Title: CD9 (Tetraspanin) in Canis lupus

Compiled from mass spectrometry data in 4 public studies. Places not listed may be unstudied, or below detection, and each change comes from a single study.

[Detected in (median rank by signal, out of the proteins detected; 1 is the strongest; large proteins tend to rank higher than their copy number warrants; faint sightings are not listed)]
endothelial colony-forming cells — rank 190 of 7200 (1 study)

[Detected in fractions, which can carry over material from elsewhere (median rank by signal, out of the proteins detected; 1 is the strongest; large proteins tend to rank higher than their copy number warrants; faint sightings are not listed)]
dog uterine stromal cells, extracellular vesicles — rank 350 of 2200 (1 study)
cerebrospinal fluid, extracellular vesicles — rank 330 of 1300 (1 study)

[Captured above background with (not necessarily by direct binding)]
streptavidin pull-downs of APEX2 proximity-labelled proteins from MDCK-II cells; Pals1-APEX2-EGFP (0 min) vs NES-APEX2 control: 2.6× (n=4)

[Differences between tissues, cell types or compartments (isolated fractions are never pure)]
pooled cerebrospinal fluid from dogs; SEC fraction 3 (EV-enriched) vs intact CSF: quantified only in SEC fraction 3 (n=3)